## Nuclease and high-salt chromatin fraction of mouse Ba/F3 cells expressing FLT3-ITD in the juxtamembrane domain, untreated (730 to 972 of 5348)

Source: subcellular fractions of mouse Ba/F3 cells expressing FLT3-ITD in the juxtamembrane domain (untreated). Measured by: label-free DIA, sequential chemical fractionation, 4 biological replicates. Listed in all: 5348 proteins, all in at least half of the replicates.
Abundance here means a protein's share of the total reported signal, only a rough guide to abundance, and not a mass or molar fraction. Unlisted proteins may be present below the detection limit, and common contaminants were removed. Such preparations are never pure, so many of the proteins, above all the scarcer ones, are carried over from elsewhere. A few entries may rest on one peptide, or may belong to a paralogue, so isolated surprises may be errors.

PH-interacting protein (Phip) [Q8VDD9]: 0.014%, annotated in: nucleus; Aldehyde dehydrogenase, mitochondrial (Aldh2) [P47738]: 0.014%, annotated in: mitochondrion; RNA-binding protein 8A (Rbm8a) [Q9CWZ3]: 0.014%, annotated in: nucleus and cytoplasm; REST corepressor 1 (Rcor1) [Q8CFE3]: 0.014%, annotated in: nucleus; Ribosome biogenesis protein BRX1 homolog (Brix1) [Q9DCA5]: 0.014%, annotated in: nucleus and nucleolus; Runt-related transcription factor 3 (Runx3) [Q64131]: 0.014%, annotated in: nucleus and cytoplasm; Heatr1: 0.014%; Ras-related protein Rab-5C (Rab5c) [P35278]: 0.014%, annotated in: cell membrane and early endosome membrane; DNA mismatch repair protein Msh2 (Msh2) [P43247]: 0.014%, annotated in: nucleus and chromosome; Transmembrane emp24 domain-containing protein 10 (Tmed10) [Q9D1D4]: 0.014%, annotated in: endoplasmic reticulum and Golgi; Eukaryotic translation initiation factor 2 subunit 3, X-linked (Eif2s3x) [Q9Z0N1]: 0.014%, annotated in: cytoplasm and cytosol; Actin-related protein 3 (Actr3) [Q99JY9]: 0.014%, annotated in: cytoplasm and cytoskeleton; Sarcoplasmic/endoplasmic reticulum calcium ATPase 2 (Atp2a2) [O55143]: 0.014%, annotated in: endoplasmic reticulum and sarcoplasmic reticulum membrane; Protein IWS1 homolog (Iws1) [Q8C1D8]: 0.014%, annotated in: nucleus; Cytochrome c oxidase subunit NDUFA4 (Ndufa4) [Q62425]: 0.014%, annotated in: mitochondrion; Surfeit locus protein 6 (Surf6) [P70279]: 0.014%, annotated in: nucleus and nucleoplasm; MICOS complex subunit Mic26 (Apoo) [Q9DCZ4]: 0.014%, annotated in: mitochondrion and endoplasmic reticulum; ER membrane protein complex subunit 3 (Emc3) [Q99KI3]: 0.014%, annotated in: endoplasmic reticulum; Chromatin accessibility complex protein 1 (Chrac1) [Q9JKP8]: 0.014%, annotated in: nucleus; Histone-lysine N-methyltransferase MECOM (Mecom) [P14404]: 0.014%, annotated in: nucleus and cytoplasm; Acyl carrier protein, mitochondrial (Ndufab1) [Q9CR21]: 0.014%, annotated in: mitochondrion; YTH domain-containing protein 1 (Ythdc1) [E9Q5K9]: 0.014%, annotated in: nucleus.
Ribosome biogenesis protein NOP53 (Nop53) [Q8BK35]: 0.014%, annotated in: nucleus and nucleolus; Mediator of DNA damage checkpoint protein 1 (Mdc1) [Q5PSV9]: 0.014%, annotated in: nucleus and chromosome; Protein THEM6 (Them6) [Q80ZW2]: 0.014%, annotated in: secreted; Zinc finger protein 593 (Znf593) [Q9DB42]: 0.014%, annotated in: nucleus and nucleolus; RNA-binding protein Musashi homolog 2 (Msi2) [Q920Q6]: 0.014%, annotated in: cytoplasm; Eukaryotic translation initiation factor 3 subunit C (Eif3c) [Q8R1B4]: 0.014%, annotated in: cytoplasm; Extended synaptotagmin-1 (Esyt1) [Q3U7R1]: 0.014%, annotated in: endoplasmic reticulum and cell membrane; Metastasis-associated protein MTA3 (Mta3) [Q924K8]: 0.014%, annotated in: nucleus and cytoplasm; Kinesin-like protein KIF20B (Kif20b) [Q80WE4]: 0.014%, annotated in: nucleus and cytoplasm; Lymphocyte antigen 6E (Ly6e) [Q64253]: 0.014%, annotated in: cell membrane; ATP-dependent RNA helicase DDX50 (Ddx50) [Q99MJ9]: 0.014%, annotated in: nucleus and nucleolus; Protein RER1 (Rer1) [Q9CQU3]: 0.014%, annotated in: Golgi; Nuclear valosin-containing protein-like (Nvl) [Q9DBY8]: 0.014%, annotated in: nucleus and nucleolus; Cleavage and polyadenylation specificity factor subunit 3 (Cpsf3) [Q9QXK7]: 0.014%, annotated in: nucleus; Replication protein A 14 kDa subunit (Rpa3) [Q9CQ71]: 0.014%, annotated in: nucleus; NADH dehydrogenase [ubiquinone] 1 beta subcomplex subunit 11, mitochondrial (Ndufb11) [O09111]: 0.014%, annotated in: mitochondrion; Structural maintenance of chromosomes protein 2 (Smc2) [Q8CG48]: 0.014%, annotated in: nucleus and cytoplasm; Mitochondrial import inner membrane translocase subunit Tim13 (Timm13) [P62075]: 0.014%, annotated in: mitochondrion; Cytochrome b-c1 complex subunit Rieske, mitochondrial (Uqcrfs1) [Q9CR68]: 0.014%, annotated in: mitochondrion; RNA helicase aquarius (Aqr) [Q8CFQ3]: 0.014%, annotated in: nucleus and nucleoplasm; Protein SET (Set) [Q9EQU5]: 0.014%, annotated in: cytoplasm and cytosol; NADH dehydrogenase [ubiquinone] iron-sulfur protein 7, mitochondrial (Ndufs7) [Q9DC70]: 0.014%, annotated in: mitochondrion.
Bromodomain-containing protein 2 (Brd2) [Q7JJ13]: 0.014%, annotated in: nucleus and chromosome; Sp110 nuclear body protein (Sp110) [Q8BVK9]: 0.014%, annotated in: nucleus; Pre-mRNA-splicing factor SYF1 (Xab2) [Q9DCD2]: 0.014%, annotated in: nucleus; Ribonucleoprotein PTB-binding 1 (Raver1) [Q9CW46]: 0.014%, annotated in: nucleus and cytoplasm; Periodic tryptophan protein 2 homolog (Pwp2) [Q8BU03]: 0.014%, annotated in: nucleus and nucleolus; Histone acetyltransferase KAT7 (Kat7) [Q5SVQ0]: 0.014%, annotated in: nucleus and chromosome; Integrator complex subunit 5 (Ints5) [Q8CHT3]: 0.014%, annotated in: nucleus and cytoplasm; Replication factor C subunit 3 (Rfc3) [Q8R323]: 0.014%, annotated in: nucleus; Zinc finger protein Gfi-1b (Gfi1b) [O70237]: 0.014%, annotated in: nucleus; p21-activated protein kinase-interacting protein 1 (Pak1ip1) [Q9DCE5]: 0.014%, annotated in: nucleus and nucleolus; ATP-binding cassette sub-family F member 2 (Abcf2) [Q99LE6]: 0.014%; RNA-binding protein 34 (Rbm34) [Q8C5L7]: 0.014%, annotated in: nucleus and nucleolus; Telomere-associated protein RIF1 (Rif1) [Q6PR54]: 0.014%, annotated in: nucleus and chromosome; Nucleolar and spindle-associated protein 1 (Nusap1) [Q9ERH4]: 0.014%, annotated in: cytoplasm and nucleus; Casein kinase II subunit alpha (Csnk2a1) [Q60737]: 0.013%, annotated in: nucleus; Nuclear transcription factor Y subunit beta (Nfyb) [P63139]: 0.013%, annotated in: nucleus; Idh3b: 0.013%; Origin recognition complex subunit 5 (Orc5) [Q9WUV0]: 0.013%, annotated in: nucleus and chromosome; YLP motif-containing protein 1 (Ylpm1) [Q9R0I7]: 0.013%, annotated in: nucleus; Transcription elongation regulator 1 (Tcerg1) [Q8CGF7]: 0.013%, annotated in: nucleus; Protein HIRA (Hira) [Q61666]: 0.013%, annotated in: nucleus and pml body; Myosin-9 (Myh9) [Q8VDD5]: 0.013%, annotated in: cytoplasm and cytoskeleton.
Lysine-rich nucleolar protein 1 (Knop1) [Q9Z2Q2]: 0.013%, annotated in: nucleus and nucleolus; Alpha-soluble NSF attachment protein (Napa) [Q9DB05]: 0.013%, annotated in: cell membrane; Peptidyl-prolyl cis-trans isomerase E (Ppie) [Q9QZH3]: 0.013%, annotated in: nucleus; Ras-related protein Rab-35 (Rab35) [Q6PHN9]: 0.013%, annotated in: cell membrane and membrane; Peptidyl-prolyl cis-trans isomerase H (Ppih) [Q9D868]: 0.013%, annotated in: nucleus and cytoplasm; ATP-dependent clpX-like chaperone, mitochondrial (Clpx) [Q9JHS4]: 0.013%, annotated in: mitochondrion; Xaa-Pro aminopeptidase 3 (Xpnpep3) [B7ZMP1]: 0.013%, annotated in: mitochondrion and cytoplasm; Lipoamide acyltransferase component of branched-chain alpha-keto acid dehydrogenase complex, mitochondrial (Dbt) [P53395]: 0.013%, annotated in: mitochondrion; DNA-directed RNA polymerase I subunit RPA49 (Polr1e) [Q8K202]: 0.013%, annotated in: nucleus and nucleolus; Protein Dr1 (Dr1) [Q91WV0]: 0.013%, annotated in: nucleus; ATP-dependent RNA helicase DDX24 (Ddx24) [Q9ESV0]: 0.013%, annotated in: cytoplasm and nucleus; Large ribosomal subunit protein mL46 (Mrpl46) [Q9EQI8]: 0.013%, annotated in: mitochondrion; RNA-binding protein 5 (Rbm5) [Q91YE7]: 0.013%, annotated in: nucleus; Major facilitator superfamily domain-containing protein 10 (Mfsd10) [Q9D2V8]: 0.013%, annotated in: nucleus and cell membrane; Transgelin-2 (Tagln2) [Q9WVA4]: 0.013%; Protein max (Max) [P28574]: 0.013%, annotated in: nucleus and cell projection; Fatty acyl-CoA reductase 1 (Far1) [Q922J9]: 0.013%, annotated in: peroxisome; ATP-dependent RNA helicase SUPV3L1, mitochondrial (Supv3l1) [Q80YD1]: 0.013%, annotated in: nucleus and mitochondrion; Origin recognition complex subunit 2 (Orc2) [Q60862]: 0.013%, annotated in: nucleus; Transducin beta-like protein 2 (Tbl2) [Q9R099]: 0.013%; Cohesin subunit SA-1 (Stag1) [Q9D3E6]: 0.013%, annotated in: nucleus and chromosome; RNA polymerase-associated protein CTR9 homolog (Ctr9) [Q62018]: 0.013%, annotated in: nucleus.
Translation machinery-associated protein 7 (Tma7) [Q8K003]: 0.013%; AT-rich interactive domain-containing protein 1A (Arid1a) [A2BH40]: 0.013%, annotated in: nucleus; Spliceosome-associated protein CWC15 homolog (Cwc15) [Q9JHS9]: 0.013%, annotated in: nucleus; Integrator complex subunit 3 (Ints3) [Q7TPD0]: 0.013%, annotated in: nucleus and cytoplasm; Alpha-1,6-mannosyl-glycoprotein 2-beta-N-acetylglucosaminyltransferase (Mgat2) [Q921V5]: 0.013%, annotated in: Golgi; THO complex subunit 3 (Thoc3) [Q8VE80]: 0.013%, annotated in: nucleus; F-actin-capping protein subunit alpha-1 (Capza1) [P47753]: 0.013%, annotated in: cytoplasm and cytoskeleton; Nuclear respiratory factor 1 (Nrf1) [Q9WU00]: 0.013%, annotated in: nucleus; Probable ATP-dependent RNA helicase DDX52 (Ddx52) [Q8K301]: 0.013%, annotated in: nucleus and nucleolus; THO complex subunit 2 (Thoc2) [B1AZI6]: 0.013%, annotated in: nucleus and cytoplasm; ATP-dependent zinc metalloprotease YME1L1 (Yme1l1) [O88967]: 0.013%, annotated in: mitochondrion; Nuclear pore complex protein Nup88 (Nup88) [Q8CEC0]: 0.013%, annotated in: nucleus and nuclear pore complex; Supt16: 0.013%; Transmembrane emp24 domain-containing protein 9 (Tmed9) [Q99KF1]: 0.013%, annotated in: endoplasmic reticulum and Golgi; H/ACA ribonucleoprotein complex subunit 3 (Nop10) [Q9CQS2]: 0.013%, annotated in: nucleus and nucleolus; WD repeat-containing protein 82 (Wdr82) [Q8BFQ4]: 0.013%, annotated in: nucleus and chromosome; Mar-02: 0.013%; NADH dehydrogenase [ubiquinone] iron-sulfur protein 6, mitochondrial (Ndufs6) [P52503]: 0.013%, annotated in: mitochondrion; Y-box-binding protein 3 (Ybx3) [Q9JKB3]: 0.013%, annotated in: cytoplasm and nucleus; Bromodomain-containing protein 4 (Brd4) [Q9ESU6]: 0.013%, annotated in: nucleus and chromosome; Pabpc4: 0.013%; Stomatin-like protein 2, mitochondrial (Stoml2) [Q99JB2]: 0.013%, annotated in: cell membrane and mitochondrion.
Alpha-adducin (Add1) [Q9QYC0]: 0.013%, annotated in: cytoplasm and cytoskeleton; Short/branched chain specific acyl-CoA dehydrogenase, mitochondrial (Acadsb) [Q9DBL1]: 0.013%, annotated in: mitochondrion; Reticulon-3 (Rtn3) [Q9ES97]: 0.013%, annotated in: endoplasmic reticulum and Golgi; Pre-mRNA-splicing factor RBM22 (Rbm22) [Q8BHS3]: 0.013%, annotated in: nucleus and cytoplasm; Disintegrin and metalloproteinase domain-containing protein 10 (Adam10) [O35598]: 0.013%, annotated in: cell membrane and Golgi; Large ribosomal subunit protein uL14m (Mrpl14) [Q9D1I6]: 0.012%, annotated in: mitochondrion; Sentrin-specific protease 3 (Senp3) [Q9EP97]: 0.012%, annotated in: nucleus and nucleolus; Acyl-coenzyme A thioesterase 9, mitochondrial (Acot9) [Q9R0X4]: 0.012%, annotated in: mitochondrion; Glycerol-3-phosphate dehydrogenase, mitochondrial (Gpd2) [Q64521]: 0.012%, annotated in: mitochondrion; T-complex protein 1 subunit theta (Cct8) [P42932]: 0.012%, annotated in: cytoplasm and cytoskeleton; KRR1 small subunit processome component homolog (Krr1) [Q8BGA5]: 0.012%, annotated in: nucleus and nucleolus; Splicing factor 3B subunit 5 (Sf3b5) [Q923D4]: 0.012%, annotated in: nucleus; RNA-splicing ligase RtcB homolog (Rtcb) [Q99LF4]: 0.012%, annotated in: nucleus and cytoplasm; Zinc finger protein 148 (Znf148) [Q61624]: 0.012%, annotated in: nucleus; Wdr36: 0.012%; Max-interacting protein 1 (Mxi1) [P50540]: 0.012%, annotated in: nucleus; Aconitate hydratase, mitochondrial (Aco2) [Q99KI0]: 0.012%, annotated in: mitochondrion; Mitochondrial inner membrane m-AAA protease component AFG3L2 (Afg3l2) [Q8JZQ2]: 0.012%, annotated in: mitochondrion; GPI-anchor transamidase component PIGS (Pigs) [Q6PD26]: 0.012%, annotated in: endoplasmic reticulum; Short-chain specific acyl-CoA dehydrogenase, mitochondrial (Acads) [Q07417]: 0.012%, annotated in: mitochondrion; SWI/SNF-related matrix-associated actin-dependent regulator of chromatin subfamily D member 1 (Smarcd1) [Q61466]: 0.012%, annotated in: nucleus; Peptidyl-prolyl cis-trans isomerase F, mitochondrial (Ppif) [Q99KR7]: 0.012%, annotated in: mitochondrion.
Eukaryotic translation initiation factor 3 subunit M (Eif3m) [Q99JX4]: 0.012%, annotated in: cytoplasm; NADH dehydrogenase [ubiquinone] 1 alpha subcomplex subunit 10, mitochondrial (Ndufa10) [Q99LC3]: 0.012%, annotated in: mitochondrion; Serine/threonine-protein phosphatase PGAM5, mitochondrial (Pgam5) [Q8BX10]: 0.012%, annotated in: mitochondrion; Phosphoglycerate kinase 1 (Pgk1) [P09411]: 0.012%, annotated in: cytoplasm and cytosol; DnaJ homolog subfamily A member 1 (Dnaja1) [P63037]: 0.012%, annotated in: membrane and cytoplasm; Ufm1-specific protease 2 (Ufsp2) [Q99K23]: 0.012%, annotated in: endoplasmic reticulum and cytoplasm; Small subunit processome component 20 homolog (Utp20) [Q5XG71]: 0.012%, annotated in: nucleus and nucleolus; Iron-sulfur clusters transporter ABCB7, mitochondrial (Abcb7) [Q61102]: 0.012%, annotated in: mitochondrion; MICOS complex subunit Mic27 (Apool) [Q78IK4]: 0.012%, annotated in: mitochondrion; Arachidonate 5-lipoxygenase-activating protein (Alox5ap) [P30355]: 0.012%, annotated in: nucleus and endoplasmic reticulum; Eukaryotic translation initiation factor 3 subunit B (Eif3b) [Q8JZQ9]: 0.012%, annotated in: cytoplasm and stress granule; ATP-dependent DNA helicase DDX31 (Ddx31) [Q6NZQ2]: 0.012%, annotated in: nucleus and nucleolus; MRG/MORF4L-binding protein (Mrgbp) [Q9DAT2]: 0.012%, annotated in: nucleus; Lysine-specific demethylase 5B (Kdm5b) [Q80Y84]: 0.012%, annotated in: nucleus; UAP56-interacting factor (Fyttd1) [Q91Z49]: 0.012%, annotated in: nucleus and nucleoplasm; T-complex protein 1 subunit beta (Cct2) [P80314]: 0.012%, annotated in: cytoplasm; Structural maintenance of chromosomes protein 4 (Smc4) [Q8CG47]: 0.012%, annotated in: nucleus and cytoplasm; WD repeat-containing protein 18 (Wdr18) [Q4VBE8]: 0.012%, annotated in: nucleus and nucleolus; Transmembrane 9 superfamily member 3 (Tm9sf3) [Q9ET30]: 0.012%, annotated in: membrane; Long-chain-fatty-acid--CoA ligase 5 (Acsl5) [Q8JZR0]: 0.012%, annotated in: mitochondrion and endoplasmic reticulum; Lipase maturation factor 1 (Lmf1) [Q3U3R4]: 0.012%, annotated in: endoplasmic reticulum; Large ribosomal subunit protein uL30-like 1 (Rpl7l1) [Q9D8M4]: 0.012%.
C-1-tetrahydrofolate synthase, cytoplasmic (Mthfd1) [Q922D8]: 0.012%, annotated in: cytoplasm; Dolichyl-diphosphooligosaccharide--protein glycosyltransferase subunit MAGT1 (Magt1) [Q9CQY5]: 0.012%, annotated in: cell membrane and endoplasmic reticulum; Deoxynucleotidyltransferase terminal-interacting protein 2 (Dnttip2) [Q8R2M2]: 0.012%, annotated in: nucleus and nucleolus; Transcription factor PU.1 (Spi1) [P17433]: 0.012%, annotated in: nucleus; High mobility group protein B3 (Hmgb3) [O54879]: 0.012%, annotated in: nucleus and chromosome; Small ribosomal subunit protein mS29 (Dap3) [Q9ER88]: 0.012%, annotated in: mitochondrion; THO complex subunit 6 homolog (Thoc6) [Q5U4D9]: 0.012%, annotated in: nucleus; La-related protein 1 (Larp1) [Q6ZQ58]: 0.012%, annotated in: cytoplasm and cytoplasmic granule; DNA-directed RNA polymerase II subunit RPB9 (Polr2i) [P60898]: 0.012%, annotated in: nucleus and nucleolus; Zinc finger CCCH domain-containing protein 13 (Zc3h13) [E9Q784]: 0.012%, annotated in: nucleus and nucleoplasm; Cyclic GMP-AMP synthase (Cgas) [Q8C6L5]: 0.012%, annotated in: nucleus and chromosome; Active regulator of SIRT1 (Rps19bp1) [Q8C6B9]: 0.012%, annotated in: nucleus and nucleolus; 3-beta-hydroxysteroid-Delta(8),Delta(7)-isomerase (Ebp) [P70245]: 0.012%, annotated in: endoplasmic reticulum and nucleus; Cytoplasmic dynein 1 heavy chain 1 (Dync1h1) [Q9JHU4]: 0.012%, annotated in: cytoplasm and cytoskeleton; Parafibromin (Cdc73) [Q8JZM7]: 0.012%, annotated in: nucleus; Nuclear cap-binding protein subunit 3 (Ncbp3) [Q8BZR9]: 0.012%, annotated in: nucleus and cytoplasm; Tuftelin-interacting protein 11 (Tfip11) [Q9ERA6]: 0.012%, annotated in: cytoplasm and nucleus; Interferon-stimulated 20 kDa exonuclease-like 2 (Isg20l2) [Q3U1G5]: 0.012%, annotated in: nucleus and nucleolus; Ataxin-2-like protein (Atxn2l) [Q7TQH0]: 0.012%, annotated in: membrane and cytoplasm; Histone deacetylase complex subunit SAP30 (Sap30) [O88574]: 0.012%, annotated in: nucleus; Gamma-adducin (Add3) [Q9QYB5]: 0.012%, annotated in: cytoplasm and cytoskeleton; Activator of basal transcription 1 (Abt1) [Q9QYL7]: 0.012%, annotated in: nucleus and nucleolus.
Ubiquitin-associated protein 2-like (Ubap2l) [Q80X50]: 0.012%, annotated in: nucleus and chromosome; Eukaryotic translation initiation factor 4B (Eif4b) [Q8BGD9]: 0.011%; Calcyclin-binding protein (Cacybp) [Q9CXW3]: 0.011%, annotated in: nucleus and cytoplasm; Phosphoglycerate mutase 1 (Pgam1) [Q9DBJ1]: 0.011%; Dihydroorotate dehydrogenase (quinone), mitochondrial (Dhodh) [O35435]: 0.011%, annotated in: mitochondrion; Signal peptidase complex catalytic subunit SEC11C (Sec11c) [Q9D8V7]: 0.011%, annotated in: endoplasmic reticulum; Replication protein A 70 kDa DNA-binding subunit (Rpa1) [Q8VEE4]: 0.011%, annotated in: nucleus and pml body; Oxygen-regulated protein 1 (Rp1) [P56716]: 0.011%, annotated in: cytoplasm and cytoskeleton; Dolichol-phosphate mannosyltransferase subunit 1 (Dpm1) [O70152]: 0.011%, annotated in: endoplasmic reticulum; 28S rRNA (uridine-N(3))-methyltransferase (Spout1) [Q3UHX9]: 0.011%, annotated in: cytoplasm and cytoskeleton; Histone-lysine N-methyltransferase SETMAR (Setmar) [Q80UJ9]: 0.011%, annotated in: nucleus and chromosome; Eukaryotic translation initiation factor 2 subunit 1 (Eif2s1) [Q6ZWX6]: 0.011%, annotated in: cytoplasm and stress granule; Extended synaptotagmin-2 (Esyt2) [Q3TZZ7]: 0.011%, annotated in: cell membrane and endoplasmic reticulum; Transmembrane protein 214 (Tmem214) [Q8BM55]: 0.011%, annotated in: endoplasmic reticulum; Tyrosine--tRNA ligase, mitochondrial (Yars2) [Q8BYL4]: 0.011%, annotated in: mitochondrion; Alpha-mannosidase 2 (Man2a1) [P27046]: 0.011%, annotated in: Golgi; Nucleus accumbens-associated protein 1 (Nacc1) [Q7TSZ8]: 0.011%, annotated in: nucleus and cytoplasm; Replication factor C subunit 1 (Rfc1) [P35601]: 0.011%, annotated in: nucleus; Pop1: 0.011%; Ras-related protein Rab-7a (Rab7a) [P51150]: 0.011%, annotated in: cytoplasmic vesicle and phagosome membrane; Serine/arginine-rich splicing factor 10 (Srsf10) [Q9R0U0]: 0.011%, annotated in: nucleus; Coatomer subunit alpha (Copa) [Q8CIE6]: 0.011%, annotated in: cytoplasm and Golgi.
Eukaryotic translation initiation factor 3 subunit E (Eif3e) [P60229]: 0.011%, annotated in: cytoplasm and nucleus; Zinc finger protein Helios (Ikzf2) [P81183]: 0.011%, annotated in: nucleus; Leucine-rich PPR motif-containing protein, mitochondrial (Lrpprc) [Q6PB66]: 0.011%, annotated in: mitochondrion and nucleus; Phf3: 0.011%; Exosome complex component RRP43 (Exosc8) [Q9D753]: 0.011%, annotated in: cytoplasm and nucleus; Microsomal glutathione S-transferase 2 (Mgst2) [A2RST1]: 0.011%, annotated in: endoplasmic reticulum and microsome membrane; Pescadillo homolog (Pes1) [Q9EQ61]: 0.011%, annotated in: nucleus and nucleolus; BOS complex subunit NCLN (Ncln) [Q8VCM8]: 0.011%, annotated in: endoplasmic reticulum; General transcription factor II-I (Gtf2i) [Q9ESZ8]: 0.011%, annotated in: cytoplasm and nucleus; Metal-response element-binding transcription factor 2 (Mtf2) [Q02395]: 0.011%, annotated in: nucleus; Protein SDA1 homolog (Sdad1) [Q80UZ2]: 0.011%, annotated in: nucleus and nucleolus; Protein FAM136A (Fam136a) [Q9CR98]: 0.011%; Serine protease HTRA2, mitochondrial (Htra2) [Q9JIY5]: 0.011%, annotated in: mitochondrion; Cytospin-A (Specc1l) [Q2KN98]: 0.011%, annotated in: cytoplasm and cytoskeleton; Acyl-coenzyme A thioesterase 8 (Acot8) [P58137]: 0.011%, annotated in: peroxisome; Protein virilizer homolog (Virma) [A2AIV2]: 0.011%, annotated in: nucleus and nucleoplasm; GTP-binding nuclear protein Ran (Ran) [P62827]: 0.011%, annotated in: nucleus and cytoplasm; Taf15: 0.011%; Protein BUD31 homolog (Bud31) [Q6PGH1]: 0.011%, annotated in: nucleus; Integrator complex subunit 13 (IntS13) [Q8QZV7]: 0.011%, annotated in: nucleus and cytoplasm; B-cell receptor-associated protein 31 (Bcap31) [Q61335]: 0.011%, annotated in: endoplasmic reticulum; NADH dehydrogenase [ubiquinone] 1 subunit C2 (Ndufc2) [Q9CQ54]: 0.011%, annotated in: mitochondrion.
Bifunctional polynucleotide phosphatase/kinase (Pnkp) [Q9JLV6]: 0.011%, annotated in: nucleus; DnaJ homolog subfamily C member 10 (Dnajc10) [Q9DC23]: 0.011%, annotated in: endoplasmic reticulum; Probable ATP-dependent RNA helicase DDX56 (Ddx56) [Q9D0R4]: 0.011%, annotated in: nucleus and nucleolus; Electron transfer flavoprotein subunit beta (Etfb) [Q9DCW4]: 0.011%, annotated in: mitochondrion; Prolyl 4-hydroxylase subunit alpha-1 (P4ha1) [Q60715]: 0.011%, annotated in: endoplasmic reticulum; RNA transcription, translation and transport factor protein (RTRAF) [Q9CQE8]: 0.011%, annotated in: nucleus and cytoplasm; Protein S100-A9 (S100a9) [P31725]: 0.011%, annotated in: secreted and cytoplasm; Ubiquitin-conjugating enzyme E2 J1 (Ube2j1) [Q9JJZ4]: 0.011%, annotated in: endoplasmic reticulum; Stromal interaction molecule 1 (Stim1) [P70302]: 0.011%, annotated in: cell membrane and endoplasmic reticulum; Pyruvate dehydrogenase E1 component subunit alpha, somatic form, mitochondrial (Pdha1) [P35486]: 0.011%, annotated in: mitochondrion; Actin-related protein 2 (Actr2) [P61161]: 0.011%, annotated in: cytoplasm and cytoskeleton; Platelet-activating factor acetylhydrolase IB subunit beta (Pafah1b1) [P63005]: 0.011%, annotated in: cytoplasm and cytoskeleton; Fumarate hydratase, mitochondrial (Fh) [P97807]: 0.011%, annotated in: mitochondrion and cytoplasm; Succinate--CoA ligase [ADP/GDP-forming] subunit alpha, mitochondrial (Suclg1) [Q9WUM5]: 0.011%, annotated in: mitochondrion; Actin-related protein 2/3 complex subunit 3 (Arpc3) [Q9JM76]: 0.011%, annotated in: cytoplasm and cytoskeleton; Protein NipSnap homolog 1 (Nipsnap1) [O55125]: 0.011%, annotated in: mitochondrion; Heat shock protein 75 kDa, mitochondrial (Trap1) [Q9CQN1]: 0.011%, annotated in: mitochondrion; Reticulon-4 (Rtn4) [Q99P72]: 0.011%, annotated in: endoplasmic reticulum and cell membrane; Stress-induced-phosphoprotein 1 (Stip1) [Q60864]: 0.011%, annotated in: cytoplasm and nucleus; U3 small nucleolar RNA-associated protein 14 homolog A (Utp14a) [Q640M1]: 0.011%, annotated in: nucleus and nucleolus; Mitochondrial import inner membrane translocase subunit TIM14 (Dnajc19) [Q9CQV7]: 0.011%, annotated in: mitochondrion; Unconventional myosin-Ig (Myo1g) [Q5SUA5]: 0.011%, annotated in: cell membrane and cell projection.
Tyrosine-protein phosphatase non-receptor type 6 (Ptpn6) [P29351]: 0.01%, annotated in: cytoplasm and nucleus.